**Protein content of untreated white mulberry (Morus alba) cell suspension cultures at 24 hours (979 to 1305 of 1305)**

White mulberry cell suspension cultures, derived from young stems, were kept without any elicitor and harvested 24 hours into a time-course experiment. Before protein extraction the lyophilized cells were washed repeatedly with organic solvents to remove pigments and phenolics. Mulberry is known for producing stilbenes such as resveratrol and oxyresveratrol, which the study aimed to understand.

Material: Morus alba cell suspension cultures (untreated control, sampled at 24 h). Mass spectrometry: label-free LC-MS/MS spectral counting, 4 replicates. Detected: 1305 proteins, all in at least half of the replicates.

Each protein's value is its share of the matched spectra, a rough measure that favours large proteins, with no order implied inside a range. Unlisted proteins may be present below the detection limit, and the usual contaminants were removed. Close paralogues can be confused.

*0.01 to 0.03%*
Response to desiccation 29B protein (A0A6G8IRU5)
superoxide dismutase (A0A6G8IS20)
V-type proton ATPase subunit D (L484_000107)
S-formylglutathione hydrolase (L484_000148)
glucan endo-1,3-beta-D-glucosidase (L484_000349)
Putative carboxylesterase 2 (L484_000582)
Inhibitor I9 domain-containing protein (L484_000622)
Purple acid phosphatase (L484_000649)
Polyadenylate-binding protein 2 (L484_000816)
Uncharacterized protein (L484_000915)
60S ribosomal protein L34 (L484_001015)
adenylate kinase (L484_001079)
Cystathionine beta-lyase, chloroplastic (L484_001123)
60S ribosomal protein L18-2 (L484_001132)
Peroxisomal fatty acid beta-oxidation multifunctional protein AIM1 (L484_001213)
4-coumarate--CoA ligase (L484_001358)
Uncharacterized protein (L484_001366)
Nucleoside diphosphate kinase (L484_001379)
Cysteine synthase (L484_001471)
Retrovirus-related Pol polyprotein from transposon TNT 1-94 (L484_001607)
2-keto-3-deoxy-L-rhamnonate aldolase (L484_001702)
Pollen-specific protein SF3 (L484_001871)
Uncharacterized protein (L484_001899)
60S ribosomal protein L9 (L484_002015)
Ribonuclease 3 (L484_002122)
ATPase family AAA domain-containing protein 1-A (L484_002186)
LL-diaminopimelate aminotransferase (L484_002210)
Malignant T-cell-amplified sequence 1 (L484_003051)
TRM112-like protein (L484_003399)
Histone deacetylase HDT1 (L484_003565)
Haloacid dehalogenase-like hydrolase domain-containing protein 3 (L484_003872)
Aspartic proteinase nepenthesin-1 (L484_004280)
Replication factor A protein 2 (L484_004426)
1-aminocyclopropane-1-carboxylate oxidase-1-like protein (L484_004435)
glutamine--tRNA ligase (L484_004468)
Flowering time control protein FCA (L484_004575)
Methyltransferase (L484_004682)
aminobutyraldehyde dehydrogenase (L484_004750)
50S ribosomal protein L25 (L484_005180)
26S proteasome regulatory subunit 4-A-like protein (L484_005198)
Sperm-associated antigen 1 (L484_005244)
adenine phosphoribosyltransferase (L484_005256)
H/ACA ribonucleoprotein complex subunit 2 (L484_005316)
VOC domain-containing protein (L484_005419)
asparagine--tRNA ligase (L484_005478)
60S ribosomal protein L17-2 (L484_005498)
Srp40 C-terminal domain-containing protein (L484_005570)
Membrane-associated 30 kDa protein (L484_005578)
Rho GDP-dissociation inhibitor 1 (L484_005939)
Serine/threonine-protein kinase ATR (L484_006077)
ABC transporter A family member 2 (L484_006118)
Guanine deaminase (L484_006179)
Large ribosomal subunit protein eL22 (L484_006198)
Alpha-amylase (L484_006340)
Phosphomannomutase (L484_006555)
Ubiquitin carboxyl-terminal hydrolase (L484_006614)
14-3-3-like protein GF14 iota (L484_006661)
Bifunctional 3-dehydroquinate dehydratase/shikimate dehydrogenase (L484_006716)
26S proteasome regulatory subunit RPN7 (L484_006921)
glycerophosphodiester phosphodiesterase (L484_007122)
E2 ubiquitin-conjugating enzyme (L484_007261)
NEDD8-activating enzyme E1 catalytic subunit (L484_007346)
Glutathione S-transferase (L484_007415)
2Fe-2S ferredoxin-type domain-containing protein (L484_007445)
Serine carboxypeptidase-like 20 (L484_007450)
Beta-glucosidase 11 (L484_007550)
DNA-directed RNA polymerase II subunit (L484_007725)
RCC1-like domain-containing protein (L484_007908)
Uncharacterized protein (L484_007960)
Eukaryotic translation initiation factor 4G (L484_008016)
Ubiquitin-like protein 5 (L484_008053)
RNA-binding protein 39 (L484_008358)
Aquaporin PIP2-7 (L484_008370)
NHP2-like protein 1 (L484_008494)
Protein MEMO1 (L484_008520)
40S ribosomal protein S25 (L484_008757)
KH domain-containing protein (L484_008772)
Beta-galactosidase (L484_008787)
DEAD-box ATP-dependent RNA helicase 21 (L484_008985)
NAD(P)H dehydrogenase (quinone) (L484_009041)
Maternal effect embryo arrest 59 (L484_009299)
2,3-bisphosphoglycerate-independent phosphoglycerate mutase 1 (L484_009684)
Uncharacterized protein (L484_009756)
Zinc finger CCCH domain-containing protein 3 (L484_009826)
Uncharacterized protein (L484_010030)
Dienelactone hydrolase domain-containing protein (L484_010042)
DCD domain-containing protein (L484_010208)
Nucleolar protein 58 (L484_010238)
ADP/ATP translocase (L484_010327)
phosphoenolpyruvate carboxylase (L484_010342)
Large ribosomal subunit protein eL24 (L484_010561)
FAS-associated factor 2-B (L484_010569)
Malic enzyme (L484_010734)
Mitochondrial import receptor subunit TOM20 (L484_010770)
Eukaryotic translation initiation factor 3 subunit G (L484_010880)
Auxin-responsive protein (L484_011267)
Thioredoxin domain-containing protein 9-like protein (L484_011499)
Stress up-regulated Nod 19 protein (L484_011609)
Enoyl-CoA hydratase 2 (L484_011661)
NADP-dependent alkenal double bond reductase P1 (L484_011792)
RRM domain-containing protein (L484_011845)
Protein FATTY ACID EXPORT 3 (L484_012021)
NAB domain-containing protein (L484_012068)
Putative NAD(P)H-dependent oxidoreductase 1 (L484_012247)
Pyridoxal phosphate homeostasis protein (L484_012479)
RuBisCO large subunit-binding protein subunit beta (L484_012602)
Protein EXORDIUM (L484_012732)
AT-hook motif nuclear-localized protein (L484_012793)
Polyadenylate-binding protein RBP45B (L484_012860)
Small ribosomal subunit protein cS22 (L484_013057)
Chorismate mutase (L484_013210)
PH domain-containing protein (L484_013293)
DUF3700 domain-containing protein (L484_013333)
LsmAD domain-containing protein (L484_013450)
Acyl-CoA-binding domain-containing protein 4 (L484_013527)
Uncharacterized protein (L484_013552)
60S ribosomal protein L6 (L484_013925)
Eukaryotic initiation factor iso-4F subunit p82-34 (L484_013957)
Vacuolar-sorting receptor 1 (L484_013979)
glycerophosphodiester phosphodiesterase (L484_014011)
Protein disulfide-isomerase 5-1 (L484_014410)
40S ribosomal protein S23 (L484_014429)
Mitochondrial glycoprotein (L484_014460)
NADP-dependent glyceraldehyde-3-phosphate dehydrogenase (L484_014472)
Vesicle-fusing ATPase (L484_014510)
Monothiol glutaredoxin-S17 (L484_014530)
Protein MODIFIER OF SNC1 1 (L484_014577)
Splicing factor 3B subunit 4 (L484_014619)
Lysosomal beta glucosidase (L484_014730)
DUF2470 domain-containing protein (L484_014756)
Glycine-rich RNA-binding protein 2 (L484_014790)
Mediator-associated protein 1 (L484_014842)
Vacuolar protein sorting-associated protein 20-1-like protein (L484_014959)
Iron-sulfur cluster assembly protein (L484_015026)
Thioredoxin F-type (L484_015151)
Outer envelope protein 80 (L484_015267)
Core domain-containing protein (L484_015391)
SH3 domain-containing protein (L484_015634)
Putative quinone-oxidoreductase-like protein (L484_015811)
Acid phosphatase 1 (L484_015858)
phosphoenolpyruvate carboxykinase (ATP) (L484_016098)
oligopeptidase A (L484_016118)
phosphoglycerate mutase (2,3-diphosphoglycerate-dependent) (L484_016595)
inositol-3-phosphate synthase (L484_016608)
MD-2-related lipid-recognition domain-containing protein (L484_016908)
Carboxypeptidase (L484_017046)
Glutamate dehydrogenase (L484_017087)
Polyadenylate-binding protein 2 (L484_017089)
14-3-3-like protein F (L484_017168)
Beta-glucosidase 44 (L484_017397)
Tether containing UBX domain for GLUT4 (L484_017661)
Heat shock cognate 70 kDa protein (L484_018080)
Xyloglucan endotransglucosylase/hydrolase (L484_018309)
YTH domain-containing family protein (L484_018461)
GST C-terminal domain-containing protein (L484_018481)
Uncharacterized protein (L484_018664)
Heterogeneous nuclear ribonucleoprotein A0 (L484_018684)
Momilactone A synthase (L484_018863)
Succinate-semialdehyde dehydrogenase, mitochondrial (L484_019240)
Sm domain-containing protein (L484_019349)
Glycine cleavage system P protein (L484_019506)
ENTH domain-containing protein (L484_019545)
inorganic diphosphatase (L484_019610)
NADH dehydrogenase [ubiquinone] 1 alpha subcomplex subunit 12 (L484_019693)
Histone (L484_019795)
GRAM domain-containing protein (L484_019831)
60S ribosomal protein L7-4 (L484_020085)
Methionine aminotransferase (L484_020169)
NADH-cytochrome b5 reductase (L484_020174)
ubiquitinyl hydrolase 1 (L484_020225)
Universal stress protein A-like protein (L484_020517)
50S ribosomal protein L12-1 (L484_020519)
Glycine-rich RNA-binding protein (L484_020646)
Putative ADP-ribosylation factor GTPase-activating protein AGD14 (L484_020842)
3-hydroxyisobutyryl-CoA hydrolase (L484_020850)
3-hydroxyisobutyryl-CoA hydrolase (L484_020851)
4-hydroxyphenylpyruvate dioxygenase (L484_020945)
chorismate mutase (L484_020959)
Putative G3BP-like protein (L484_021031)
Peptidyl-prolyl cis-trans isomerase (L484_021127)
Mitochondrial import inner membrane translocase subunit (L484_021286)
ADP-ribosylation factor GTPase-activating protein AGD7 (L484_021321)
Ras-related protein Rab11D (L484_021356)
ribose-phosphate diphosphokinase (L484_021391)
60S ribosomal protein L13a-4 (L484_021592)
pyruvate dehydrogenase (acetyl-transferring) (L484_021646)
Prefoldin subunit 6 (L484_021677)
Nuclear pore glycoprotein p62 (L484_021801)
Oryzain alpha chain (L484_021896)
N-carbamoylputrescine amidase (L484_022327)
Ferredoxin (L484_022337)
Peptidyl-prolyl cis-trans isomerase (L484_022452)
proline--tRNA ligase (L484_022724)
Pre-mRNA-splicing factor ISY1-like protein (L484_022747)
Cathepsin B (L484_022986)
Putative LRR receptor-like serine/threonine-protein kinase (L484_023079)
Nuclear pore complex protein (L484_023128)
Putative rhamnose biosynthetic enzyme 1 (L484_023138)
Protein ABCI7 (L484_023299)
Protein TolB (L484_023906)
Hydroxyproline-rich glycoprotein family protein (L484_023937)
Histone (L484_023985)
Heat shock protein 83 (L484_024225)
Beta-adaptin-like protein (L484_024245)
Glutathione peroxidase (L484_024293)
Glutaredoxin domain-containing protein (L484_024302)
V-type proton ATPase subunit G (L484_024398)
biotin synthase (L484_024696)
UBX domain-containing protein 4 (L484_024712)
Catalase (L484_024851)
Niemann-Pick C1 protein (L484_024852)
Uncharacterized calcium-binding protein (L484_024866)
26S proteasome non-ATPase regulatory subunit 4 homolog (L484_024990)
Glutathione peroxidase (L484_025037)
RAN GTPase-activating protein 1 (L484_025069)
Aldose 1-epimerase (L484_025155)
(S)-ureidoglycine aminohydrolase cupin domain-containing protein (L484_025166)
AT-hook motif nuclear-localized protein (L484_025356)
Actin-depolymerizing factor 2 (L484_025394)
50S ribosomal protein L23, chloroplastic (L484_025406)
Putative cytochrome c (L484_025502)
DUF3700 domain-containing protein (L484_025667)
Nudix hydrolase 1 (L484_025832)
Coatomer subunit epsilon (L484_025945)
DNA-damage-repair/toleration protein (L484_026016)
Phytocyanin domain-containing protein (L484_026102)
protein disulfide-isomerase (L484_026206)
Profilin (L484_026290)
C2 domain-containing protein (L484_026371)
UspA domain-containing protein (L484_026631)
Alpha-mannosidase (L484_026663)
Peptidyl-prolyl cis-trans isomerase Pin1 (L484_026702)
GDP-mannose 4,6-dehydratase (L484_026704)
U1 small nuclear ribonucleoprotein 70 kDa (L484_026821)
Far upstream element-binding protein 2 (L484_026897)
Putative N-acetyl-gamma-glutamyl-phosphate reductase (L484_026899)
Ketol-acid reductoisomerase, chloroplastic (L484_027131)
protein-synthesizing GTPase (L484_027155)
Glutathione S-transferase (L484_027200)
Peptidase S9 prolyl oligopeptidase catalytic domain-containing protein (L484_027290)
40S ribosomal protein S27 (L484_027347)
12-oxophytodienoate reductase 3 (L484_027367)
aldehyde dehydrogenase (NAD(+)) (L484_027409)
Purple acid phosphatase (L484_027429)
Signal recognition particle subunit SRP72 (L484_027586)
threonine--tRNA ligase (L484_027813)
AD domain-containing protein (L484_027823)
Polygalacturonase inhibitor (L484_028060)
Delta-1-pyrroline-5-carboxylate synthetase (P5CS)

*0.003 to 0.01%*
Naringenin,2-oxoglutarate 3-dioxygenase (F3H)
cysteine dioxygenase (L484_001946)
BHLH domain-containing protein (L484_002940)
ATP-citrate synthase citrate-binding domain-containing protein (L484_003263)
Macro domain-containing protein (L484_003426)
Thioredoxin domain-containing protein (L484_003633)
non-specific serine/threonine protein kinase (L484_004228)
60S ribosomal protein L13-2 (L484_004330)
Nudix hydrolase 3 (L484_004408)
Imidazoleglycerol-phosphate dehydratase (L484_004457)
RNA-binding protein with multiple splicing 2 (L484_004984)
Protein ATEB1 homolog 2 (L484_005306)
L-idonate 5-dehydrogenase (L484_005351)
DNA-directed RNA polymerases I and III subunit RPAC2 (L484_006039)
Peroxisomal multifunctional enzyme A (L484_006342)
urease (L484_006750)
Putative G3BP-like protein (L484_007006)
Eukaryotic translation initiation factor 3 subunit B (L484_007145)
DUF3700 domain-containing protein (L484_007352)
26S proteasome non-ATPase regulatory subunit RPN12A (L484_007834)
GDP-L-fucose synthase (L484_008567)
procollagen-proline 4-dioxygenase (L484_010487)
Protein MEI2-like 5 (L484_010653)
Histone H2A (L484_010832)
50S ribosomal protein L23, chloroplastic (L484_010849)
SNW domain-containing protein 1 (L484_010898)
Epoxide hydrolase 2 (L484_011046)
sucrose synthase (L484_011124)
MOSC domain-containing protein 2 (L484_011558)
L-ascorbate oxidase-like protein (L484_011664)
Splicing factor 3B subunit 2 (L484_012118)
Polyphenol oxidase (L484_012127)
(+)-neomenthol dehydrogenase (L484_012145)
Alpha-soluble NSF attachment protein (L484_012284)
aspartate carbamoyltransferase (L484_012465)
Histone H4 (L484_012846)
Protein TolB (L484_013388)
chorismate synthase (L484_013413)
Alba-like protein C9orf23-like protein (L484_014323)
ATPase family AAA domain-containing protein 3 (L484_014591)
Ribosomal protein (L484_014638)
SART-1 family protein DOT2 (L484_015280)
Endosulphine (L484_015675)
Monocopper oxidase-like protein SKU5 (L484_015855)
Putative G3BP-like protein (L484_015869)
Protein SET (L484_015928)
La-related protein 1B (L484_016028)
hydroxyacylglutathione hydrolase (L484_016149)
Monothiol glutaredoxin-S16 (L484_016395)
Mal d 1-associated protein (L484_016892)
PI31 proteasome regulator N-terminal domain-containing protein (L484_016942)
Leucine aminopeptidase (L484_017237)
Pre-mRNA-splicing factor SPF27-like protein (L484_017406)
Transcription factor VIP1 (L484_017885)
Protein translation factor SUI1-1-like protein (L484_018261)
Peptidyl-prolyl cis-trans isomerase (L484_019172)
Succinate-semialdehyde dehydrogenase (L484_019242)
Calcium homeostasis endoplasmic reticulum protein (L484_019861)
Phosphatase PP2A regulatory subunit A/Splicing factor 3B subunit 1-like HEAT repeat domain-containing protein (L484_019987)
Acyl-[acyl-carrier-protein] desaturase (L484_020392)
Carboxypeptidase (L484_020625)
18 kDa Sin3-associated polypeptide (L484_020767)
26S proteasome non-ATPase regulatory subunit 1 homolog (L484_021586)
Reticulon-like protein (L484_022471)
60S ribosomal protein L28-1 (L484_022537)
RNA helicase (L484_022621)
Aspartic proteinase (L484_022652)
Uncharacterized protein (L484_022663)
Acyl-coenzyme A oxidase (L484_024072)
ribose-5-phosphate isomerase (L484_024593)
Ribosome-recycling factor, chloroplastic (L484_025073)
Glutamate decarboxylase (L484_025123)
Serine/arginine repetitive matrix protein 1 (L484_025301)
2-oxoglutarate dehydrogenase, mitochondrial (L484_025386)
Putative glutamine amidotransferase-like protein (L484_027074)
Ectonucleotide pyrophosphatase/phosphodiesterase family member 3 (L484_027266)
Alpha-galactosidase (L484_027674)
NHL repeat-containing protein 2 (L484_027807)